Proteins of blood plasma from adults with allergic asthma before inhaled allergen challenge

Blood plasma was collected from adults with allergic asthma before they inhaled an allergen in a controlled challenge. Blood was drawn into EDTA tubes, and the plasma was digested and analysed by label-free data-independent acquisition mass spectrometry without depleting abundant proteins. The subjects were in stable health, and about half used a steady low dose of inhaled corticosteroid.

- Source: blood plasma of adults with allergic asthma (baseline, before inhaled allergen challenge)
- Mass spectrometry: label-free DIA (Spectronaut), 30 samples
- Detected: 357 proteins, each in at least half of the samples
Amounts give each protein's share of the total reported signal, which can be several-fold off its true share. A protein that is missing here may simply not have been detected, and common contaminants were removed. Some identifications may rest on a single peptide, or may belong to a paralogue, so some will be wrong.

rank	gene	protein	share (ppm)	detected_in
1	ALB	Albumin	360000	30/30
2	TF	Serotransferrin	87000	30/30
3	P0DOX5	Immunoglobulin gamma-1 heavy chain	58000	30/30
4	FGG	Fibrinogen gamma chain	26000	30/30
5	HP	Haptoglobin	25000	30/30
6	FGB	Fibrinogen beta chain	24000	30/30
7	A2M	Alpha-2-macroglobulin	20000	30/30
8	IGHG2	Immunoglobulin heavy constant gamma 2	16000	30/30
9	APOA2	Apolipoprotein A-II	16000	30/30
10	IGLC7	Immunoglobulin lambda constant 7	16000	28/30
11	IGHA1	Immunoglobulin heavy constant alpha 1	15000	30/30
12	PZP	Pregnancy zone protein	13000	30/30
13	P0DOX6	Immunoglobulin mu heavy chain	12000	30/30
14	SERPINA1	Alpha-1-antitrypsin	12000	30/30
15	HPX	Hemopexin	12000	30/30
16	IGKC	Immunoglobulin kappa constant	11000	28/30
17	C3	Complement C3	11000	30/30
18	P0DOX2	Immunoglobulin alpha-2 heavy chain	10000	30/30
19	APOC3	Apolipoprotein C-III	9500	30/30
20	FGA	Fibrinogen alpha chain	8700	30/30
21	ORM1	Alpha-1-acid glycoprotein 1	8200	30/30
22	ORM2	Alpha-1-acid glycoprotein 2	6700	30/30
23	KNG1	Kininogen-1	5800	30/30
24	APOD	Apolipoprotein D	5700	30/30
25	P0DOX7	Immunoglobulin kappa light chain	5700	30/30
26	AHSG	Alpha-2-HS-glycoprotein	4700	30/30
27	APOA4	Apolipoprotein A-IV	4700	30/30
28	IGHM	Immunoglobulin heavy constant mu	4400	30/30
29	IGHG3	Immunoglobulin heavy constant gamma 3	4400	30/30
30	IGLL5	Immunoglobulin lambda-like polypeptide 5	4100	30/30
31	CLU	Clusterin	4000	30/30
32	GC	Vitamin D-binding protein	3800	30/30
33	VTN	Vitronectin	3800	30/30
34	CP	Ceruloplasmin	3400	30/30
35	A1BG	Alpha-1B-glycoprotein	3200	30/30
36	F2	Prothrombin	3200	30/30
37	APOC1	Apolipoprotein C-I	3200	30/30
38	RBP4	Retinol-binding protein 4	3000	30/30
39	JCHAIN	Immunoglobulin J chain	2900	30/30
40	IGHG4	Immunoglobulin heavy constant gamma 4	2800	30/30
41	CFB	Complement factor B	2600	30/30
42	PLG	Plasminogen	2600	30/30
43	SERPING1	Plasma protease C1 inhibitor	2500	30/30
44	LTF	Lactotransferrin	2400	28/30
45	ITIH4	Inter-alpha-trypsin inhibitor heavy chain H4	2400	30/30
46	C4BPA	C4b-binding protein alpha chain	2400	30/30
47	SERPINC1	Antithrombin-III	2400	30/30
48	CD5L	CD5 antigen-like	2300	30/30
49	APOH	Beta-2-glycoprotein 1	2200	30/30
50	APOE	Apolipoprotein E	2200	30/30
51	CFH	Complement factor H	2100	30/30
52	APOC2	Apolipoprotein C-II	2100	30/30
53	ITIH2	Inter-alpha-trypsin inhibitor heavy chain H2	1900	30/30
54	APOA1	Apolipoprotein A-I	1900	30/30
55	PON1	Serum paraoxonase/arylesterase 1	1900	30/30
56	IGHV3-20	Immunoglobulin heavy variable 3-20	1800	30/30
57	HBB	Hemoglobin subunit beta	1800	30/30
58	SAA4	Serum amyloid A-4 protein	1800	30/30
59	AGT	Angiotensinogen	1600	30/30
60	SERPIND1	Heparin cofactor 2	1600	30/30
61	AFM	Afamin	1500	30/30
62	HRG	Histidine-rich glycoprotein	1500	30/30
63	AMBP	Protein AMBP	1500	30/30
64	IGKV3-20	Immunoglobulin kappa variable 3-20	1500	30/30
65	GSN	Gelsolin	1400	30/30
66	C1QC	Complement C1q subcomponent subunit C	1400	30/30
67	APOM	Apolipoprotein M	1400	30/30
68	C4A	Complement C4-A	1400	30/30
69	F12	Coagulation factor XII	1300	30/30
70	IGKV3-15	Immunoglobulin kappa variable 3-15	1200	30/30
71	IGLL1	Immunoglobulin lambda-like polypeptide 1	1100	28/30
72	SSX2IP	Afadin- and alpha-actinin-binding protein	1100	30/30
73	APOB	Apolipoprotein B-100	1100	30/30
74	IGKV2-29	Immunoglobulin kappa variable 2-29	1000	30/30
75	TTR	Transthyretin	1000	30/30
76	ITIH1	Inter-alpha-trypsin inhibitor heavy chain H1	1000	30/30
77	IGHV3-30/IGHV3-30-5	Immunoglobulin heavy variable 3-30	1000	30/30
78	C5	Complement C5	1000	30/30
79	C1S	Complement C1s subcomponent	970	30/30
80	HPR	Haptoglobin-related protein	970	30/30
81	KLKB1	Plasma kallikrein	960	30/30
82	IGKV3-11	Immunoglobulin kappa variable 3-11	960	30/30
83	KIR2DS5/KIR2DS1	Killer cell immunoglobulin-like receptor 2DS5	840	25/30
84	PLGLA	Plasminogen-like protein A	810	29/30
85	CPN2	Carboxypeptidase N subunit 2	770	30/30
86	SERPINA6	Corticosteroid-binding globulin	770	30/30
87	C1QA	Complement C1q subcomponent subunit A	740	30/30
88	SERPINA3	Alpha-1-antichymotrypsin	740	30/30
89	HBE1	Hemoglobin subunit epsilon	680	27/30
90	PROS1	Vitamin K-dependent protein S	680	30/30
91	C1R	Complement C1r subcomponent	680	30/30
92	ZFHX3	Zinc finger homeobox protein 3	680	28/30
93	LRG1	Leucine-rich alpha-2-glycoprotein	670	30/30
94	FCN3	Ficolin-3	630	30/30
95	IGHV3-73	Immunoglobulin heavy variable 3-73	620	30/30
96	CFI	Complement factor I	620	30/30
97	C9	Complement component C9	610	30/30
98	SERPINF1	Pigment epithelium-derived factor	590	30/30
99	FN1	Fibronectin	590	30/30
100	IGLV3-21	Immunoglobulin lambda variable 3-21	580	30/30
101	IGLV1-47	Immunoglobulin lambda variable 1-47	580	30/30
102	IGKV4-1	Immunoglobulin kappa variable 4-1	570	30/30
103	SERPINF2	Alpha-2-antiplasmin	570	30/30
104	HBA1	Hemoglobin subunit alpha	570	30/30
105	APCS	Serum amyloid P-component	570	30/30
106	IGHV3-7	Immunoglobulin heavy variable 3-7	550	30/30
107	C1QB	Complement C1q subcomponent subunit B	550	30/30
108	CLEC3B	Tetranectin	500	30/30
109	CFHR1	Complement factor H-related protein 1	500	30/30
110	LUM	Lumican	490	30/30
111	C4B	Complement C4-B	480	28/30
112	LPA	Apolipoprotein(a)	460	30/30
113	IGHV3-35	Probable non-functional immunoglobulin heavy variable 3-35	460	30/30
114	IGHV3-74	Immunoglobulin heavy variable 3-74	450	30/30
115	IGKV3D-20	Immunoglobulin kappa variable 3D-20	440	30/30
116	MAP1S	Microtubule-associated protein 1S	410	30/30
117	GPX3	Glutathione peroxidase 3	390	30/30
118	ERN1	Serine/threonine-protein kinase/endoribonuclease IRE1	380	28/30
119	C8B	Complement component C8 beta chain	380	30/30
120	C6	Complement component C6	370	30/30
121	C7	Complement component C7	360	30/30
122	SLTM	SAFB-like transcription modulator	350	30/30
123	IGHV3-49	Immunoglobulin heavy variable 3-49	350	28/30
124	APOL1	Apolipoprotein L1	350	30/30
125	IGHV1-69	Immunoglobulin heavy variable 1-69	350	30/30
126	C2	Complement C2	340	30/30
127	IGHV1-2	Immunoglobulin heavy variable 1-2	330	30/30
128	IGLV1-51	Immunoglobulin lambda variable 1-51	330	30/30
129	FBLN1	Fibulin-1	320	30/30
130	APOF	Apolipoprotein F	310	28/30
131	HENMT1	Small RNA 2'-O-methyltransferase	300	28/30
132	IGLV7-46	Immunoglobulin lambda variable 7-46	300	30/30
133	C8A	Complement component C8 alpha chain	300	30/30
134	NPC1L1	NPC1-like intracellular cholesterol transporter 1	290	29/30
135	PGLYRP2	N-acetylmuramoyl-L-alanine amidase	290	30/30
136	IGFALS	Insulin-like growth factor-binding protein complex acid labile subunit	280	30/30
137	CFHR2	Complement factor H-related protein 2	280	30/30
138	IGLV2-14	Immunoglobulin lambda variable 2-14	280	26/30
139	IGLV1-44	Immunoglobulin lambda variable 1-44	260	30/30
140	F10	Coagulation factor X	260	30/30
141	IGLV3-25	Immunoglobulin lambda variable 3-25	260	30/30
142	IGHV4-34	Immunoglobulin heavy variable 4-34	260	30/30
143	CPN1	Carboxypeptidase N catalytic chain	250	30/30
144	ECM1	Extracellular matrix protein 1	240	30/30
145	PPBP	Platelet basic protein	240	30/30
146	IGHV6-1	Immunoglobulin heavy variable 6-1	230	30/30
147	ITIH3	Inter-alpha-trypsin inhibitor heavy chain H3	230	30/30
148	GPLD1	Phosphatidylinositol-glycan-specific phospholipase D	230	30/30
149	HABP2	Factor VII-activating protease	230	30/30
150	BRME1	Break repair meiotic recombinase recruitment factor 1	220	20/30
151	IGFBP3	Insulin-like growth factor-binding protein 3	220	30/30
152	IGHV3-72	Immunoglobulin heavy variable 3-72	210	30/30
153	CFP	Properdin	210	30/30
154	IGHV3-9/IGHV3-43D	Immunoglobulin heavy variable 3-9	200	30/30
155	FETUB	Fetuin-B	190	30/30
156	IGHV5-51	Immunoglobulin heavy variable 5-51	190	30/30
157	SELENOP	Selenoprotein P	190	30/30
158	CPB2	Carboxypeptidase B2	190	30/30
159	BCHE	Cholinesterase	180	30/30
160	F9	Coagulation factor IX	180	30/30
161	C8G	Complement component C8 gamma chain	180	30/30
162	BTD	Biotinidase	180	30/30
163	IGLV8-61	Immunoglobulin lambda variable 8-61	180	30/30
164	PSG9	Pregnancy-specific beta-1-glycoprotein 9	170	23/30
165	IGLV3-10	Immunoglobulin lambda variable 3-10	170	30/30
166	C4BPB	C4b-binding protein beta chain	160	30/30
167	IGF2	Insulin-like growth factor 2	160	30/30
168	F13B	Coagulation factor XIII B chain	160	30/30
169	LCAT	Phosphatidylcholine-sterol acyltransferase	160	30/30
170	IGKV2D-24/IGKV2-24	Probable non-functional immunoglobulin kappa variable 2D-24	160	30/30
171	IGKV2-28/IGKV2D-28	Immunoglobulin kappa variable 2-28	150	28/30
172	MYLK	Myosin light chain kinase, smooth muscle	150	28/30
173	MASP1	Mannan-binding lectin serine protease 1	140	30/30
174	C1RL	Complement C1r subcomponent-like protein	140	30/30
175	P0DOX3	Immunoglobulin delta heavy chain	130	30/30
176	HGFAC	Hepatocyte growth factor activator serine protease	130	30/30
177	SPARC	SPARC	130	29/30
178	IGLV3-9	Immunoglobulin lambda variable 3-9	130	30/30
179	IGKV1-17	Immunoglobulin kappa variable 1-17	130	30/30
180	PLTP	Phospholipid transfer protein	120	30/30
181	IGLV1-40	Immunoglobulin lambda variable 1-40	120	30/30
182	SHBG	Sex hormone-binding globulin	120	30/30
183	SERPINA7	Thyroxine-binding globulin	120	30/30
184	IGLV2-11	Immunoglobulin lambda variable 2-11	110	30/30
185	F11	Coagulation factor XI	110	30/30
186	APOC4	Apolipoprotein C-IV	110	30/30
187	B2M	Beta-2-microglobulin	110	28/30
188	IGHV3-64D	Immunoglobulin heavy variable 3-64D	110	30/30
189	LBP	Lipopolysaccharide-binding protein	110	30/30
190	PROZ	Vitamin K-dependent protein Z	100	30/30
191	IGKV1D-33/IGKV1-33	Immunoglobulin kappa variable 1D-33	100	28/30
192	CD14	Monocyte differentiation antigen CD14	100	30/30
193	MST1	Hepatocyte growth factor-like protein	100	30/30
194	FCN2	Ficolin-2	100	30/30
195	IGKV1-8	Immunoglobulin kappa variable 1-8	97	29/30
196	SERPINA4	Kallistatin	97	30/30
197	IGHV3-38	Probable non-functional immunoglobulin heavy variable 3-38	96	30/30
198	IGHV3-13	Immunoglobulin heavy variable 3-13	94	29/30
199	SERPINA10	Protein Z-dependent protease inhibitor	93	30/30
200	IGHV3-15	Immunoglobulin heavy variable 3-15	91	30/30
201	SELL	L-selectin	89	30/30
202	EFEMP1	EGF-containing fibulin-like extracellular matrix protein 1	88	30/30
203	HBD	Hemoglobin subunit delta	87	30/30
204	MBL2	Mannose-binding protein C	82	30/30
205	IGKV3D-15	Immunoglobulin kappa variable 3D-15	81	30/30
206	IGLV5-45	Immunoglobulin lambda variable 5-45	80	30/30
207	CNDP1	Beta-Ala-His dipeptidase	80	30/30
208	IGHA2	Immunoglobulin heavy constant alpha 2	79	28/30
209	LGALS3BP	Galectin-3-binding protein	76	30/30
210	SAA1	Serum amyloid A-1 protein	76	30/30
211	CFD	Complement factor D	74	30/30
212	MASP2	Mannan-binding lectin serine protease 2	73	30/30
213	F13A1	Coagulation factor XIII A chain	73	30/30
214	CFHR4	Complement factor H-related protein 4	72	30/30
215	PTGDS	Prostaglandin-H2 D-isomerase	69	27/30
216	CST3	Cystatin-C	69	30/30
217	LYZ	Lysozyme C	69	30/30
218	PF4V1	Platelet factor 4 variant	68	27/30
219	TGFBI	Transforming growth factor-beta-induced protein ig-h3	66	30/30
220	ATRN	Attractin	66	30/30
221	FOXA1	Hepatocyte nuclear factor 3-alpha	64	28/30
222	FCGBP	IgGFc-binding protein	64	30/30
223	DEFA1/DEFA3	Neutrophil defensin 1	64	30/30
224	CD44	CD44 antigen	60	30/30
225	IGLV2-18	Immunoglobulin lambda variable 2-18	59	29/30
226	IGKV1-5	Immunoglobulin kappa variable 1-5	59	30/30
227	PF4	Platelet factor 4	59	22/30
228	PROC	Vitamin K-dependent protein C	58	30/30
229	IGLV6-57	Immunoglobulin lambda variable 6-57	56	30/30
230	IGLV3-19	Immunoglobulin lambda variable 3-19	55	30/30
231	SLC6A20	Sodium- and chloride-dependent transporter XTRP3	55	27/30
232	PCYOX1	Prenylcysteine oxidase 1	55	30/30
233	ADIPOQ	Adiponectin	51	30/30
234	CDH5	Cadherin-5	51	30/30
235	S100A9	Protein S100-A9	51	29/30
236	ACTB/ACTG1	Actin, cytoplasmic 1	50	30/30
237	PRG4	Proteoglycan 4	50	30/30
238	IGLV3-1	Immunoglobulin lambda variable 3-1	49	30/30
239	FCGR3A	Low affinity immunoglobulin gamma Fc region receptor III-A	49	28/30
240	AZGP1	Zinc-alpha-2-glycoprotein	48	30/30
241	SPP2	Secreted phosphoprotein 24	48	30/30
242	CA1	Carbonic anhydrase 1	48	30/30
243	F5	Coagulation factor V	47	30/30
244	IGHV2-70D	Immunoglobulin heavy variable 2-70D	46	25/30
245	CRISP3	Cysteine-rich secretory protein 3	46	29/30
246	IGHD	Immunoglobulin heavy constant delta	46	19/30
247	COMP	Cartilage oligomeric matrix protein	44	30/30
248	PON3	Serum paraoxonase/lactonase 3	43	29/30
249	IGHV1-46	Immunoglobulin heavy variable 1-46	42	25/30
250	PSAP	Prosaposin	41	28/30
251	IGHV3-64	Immunoglobulin heavy variable 3-64	40	22/30
252	IGKV2-30	Immunoglobulin kappa variable 2-30	39	26/30
253	LYVE1	Lymphatic vessel endothelial hyaluronic acid receptor 1	39	30/30
254	IGHV1-45	Immunoglobulin heavy variable 1-45	38	30/30
255	QSOX1	Sulfhydryl oxidase 1	38	30/30
256	IGKV1-12/IGKV1D-12	Immunoglobulin kappa variable 1-12	37	29/30
257	DBH	Dopamine beta-hydroxylase	36	30/30
258	VASN	Vasorin	36	30/30
259	IGHV2-26	Immunoglobulin heavy variable 2-26	33	30/30
260	GULP1	PTB domain-containing engulfment adapter protein 1	33	29/30
261	THBS1	Thrombospondin-1	32	30/30
262	PRDX2	Peroxiredoxin-2	32	30/30
263	GP1BA	Platelet glycoprotein Ib alpha chain	32	30/30
264	MMRN2	Multimerin-2	32	28/30
265	IGF1	Insulin-like growth factor 1	31	30/30
266	CFHR5	Complement factor H-related protein 5	30	30/30
267	LCOR	Ligand-dependent corepressor	29	29/30
268	VWF	von Willebrand factor	28	30/30
269	CRTAC1	Cartilage acidic protein 1	26	30/30
270	IL1RAP	Interleukin-1 receptor accessory protein	24	30/30
271	PIGR	Polymeric immunoglobulin receptor	24	30/30
272	COLEC11	Collectin-11	23	29/30
273	LAMP2	Lysosome-associated membrane glycoprotein 2	23	27/30
274	PI16	Peptidase inhibitor 16	23	30/30
275	IGKV1D-16	Immunoglobulin kappa variable 1D-16	23	26/30
276	CAMP	Cathelicidin antimicrobial peptide	22	27/30
277	TFRC	Transferrin receptor protein 1	22	30/30
278	F7	Coagulation factor VII	22	30/30
279	CETP	Cholesteryl ester transfer protein	21	28/30
280	ICAM2	Intercellular adhesion molecule 2	21	28/30
281	IGKV1-16	Immunoglobulin kappa variable 1-16	21	25/30
282	IGHV1-18	Immunoglobulin heavy variable 1-18	20	25/30
283	APMAP	Adipocyte plasma membrane-associated protein	20	29/30
284	CRP	C-reactive protein	19	25/30
285	IGLV1-36	Immunoglobulin lambda variable 1-36	19	22/30
286	MINPP1	Multiple inositol polyphosphate phosphatase 1	19	30/30
287	ACTA2/ACTG2	Actin, aortic smooth muscle	19	29/30
288	TNXB	Tenascin-X	19	30/30
289	MCAM	Cell surface glycoprotein MUC18	18	30/30
290	LCP1	Plastin-2	18	29/30
291	IGKV2D-29	Immunoglobulin kappa variable 2D-29	17	23/30
292	LDHA	L-lactate dehydrogenase A chain	17	27/30
293	CTBS	Di-N-acetylchitobiase	17	29/30
294	MAN1A1	Mannosyl-oligosaccharide 1,2-alpha-mannosidase IA	16	30/30
295	IGFBP4	Insulin-like growth factor-binding protein 4	16	29/30
296	OLFM1	Noelin	16	26/30
297	CDH13	Cadherin-13	16	28/30
298	COLEC10	Collectin-10	15	27/30
299	PLXDC2	Plexin domain-containing protein 2	14	30/30
300	ANG	Angiogenin	14	30/30
301	MGP	Matrix Gla protein	13	16/30
302	IGLV3-16	Immunoglobulin lambda variable 3-16	13	30/30
303	CFHR3	Complement factor H-related protein 3	13	24/30
304	PVR	Poliovirus receptor	13	28/30
305	IGHV2-5	Immunoglobulin heavy variable 2-5	13	18/30
306	SAA2	Serum amyloid A-2 protein	13	25/30
307	LDHB	L-lactate dehydrogenase B chain	12	28/30
308	HSPA5	Endoplasmic reticulum chaperone BiP	12	29/30
309	CDH1	Cadherin-1	12	26/30
310	IGKV6D-21	Immunoglobulin kappa variable 6D-21	12	27/30
311	RARRES2	Retinoic acid receptor responder protein 2	12	30/30
312	FGL1	Fibrinogen-like protein 1	12	23/30
313	RNASE1	Ribonuclease pancreatic	12	29/30
314	CHL1	Neural cell adhesion molecule L1-like protein	11	28/30
315	THBS4	Thrombospondin-4	11	27/30
316	CD163	Scavenger receptor cysteine-rich type 1 protein M130	11	27/30
317	CA2	Carbonic anhydrase 2	11	25/30
318	HSPA8	Heat shock cognate 71 kDa protein	11	25/30
319	SOD3	Extracellular superoxide dismutase [Cu-Zn]	11	28/30
320	ICAM1	Intercellular adhesion molecule 1	11	28/30
321	BLVRB	Flavin reductase (NADPH)	11	17/30
322	AOC3	Amine oxidase [copper-containing] 3	11	26/30
323	ICOSLG	ICOS ligand	11	29/30
324	LILRA3	Leukocyte immunoglobulin-like receptor subfamily A member 3	11	22/30
325	VNN1	Pantetheinase	10	26/30
326	PRG2	Bone marrow proteoglycan	9.9	28/30
327	ADAMTS13	A disintegrin and metalloproteinase with thrombospondin motifs 13	9.4	30/30
328	PEPD	Xaa-Pro dipeptidase	9.2	29/30
329	IGFBP6	Insulin-like growth factor-binding protein 6	8.9	18/30
330	TIMP1	Metalloproteinase inhibitor 1	8.8	26/30
331	VCAM1	Vascular cell adhesion protein 1	8.5	29/30
332	NRP1	Neuropilin-1	8.5	29/30
333	HSPG2	Basement membrane-specific heparan sulfate proteoglycan core protein	8.4	27/30
334	ALDOB	Fructose-bisphosphate aldolase B	8.2	25/30
335	ABI3BP	Target of Nesh-SH3	7.9	21/30
336	COL1A1	Collagen alpha-1(I) chain	7.8	18/30
337	SERPINA5	Plasma serine protease inhibitor	7.6	25/30
338	IGFBP2	Insulin-like growth factor-binding protein 2	7	17/30
339	SERPINA11	Serpin A11	6.9	21/30
340	COL18A1	Collagen alpha-1(XVIII) chain	6.9	23/30
341	OBSCN	Obscurin	6.7	24/30
342	RNASE4	Ribonuclease 4	6.7	22/30
343	ENPP2	Autotaxin	6.7	22/30
344	P0DOX4	Immunoglobulin epsilon heavy chain	6.6	23/30
345	ADAMDEC1	ADAM DEC1	6.3	26/30
346	SPARCL1	SPARC-like protein 1	6.1	29/30
347	IGLC2	Immunoglobulin lambda constant 2	5.7	21/30
348	COL1A2	Collagen alpha-2(I) chain	5.3	18/30
349	IGKV2-40/IGKV2D-40	Immunoglobulin kappa variable 2-40	5.2	23/30
350	TIMP2	Metalloproteinase inhibitor 2	4.7	20/30
351	FBLN5	Fibulin-5	4.4	18/30
352	COL6A1	Collagen alpha-1(VI) chain	4.3	17/30
353	YWHAZ	14-3-3 protein zeta/delta	4.1	21/30
354	IGHV1-24	Immunoglobulin heavy variable 1-24	4.1	16/30
355	ANPEP	Aminopeptidase N	3.5	22/30
356	PRAP1	Proline-rich acidic protein 1	2.4	17/30
357	INHBC	Inhibin beta C chain	2.1	15/30

Albumin, transferrin, immunoglobulins, fibrinogen chains, haptoglobin and alpha-2-macroglobulin lead the list, as expected for undepleted plasma, with apolipoproteins, complement and protease inhibitors close behind. Many of the remaining rows are immunoglobulin chains and variable regions. Hemoglobin delta appears only at low level.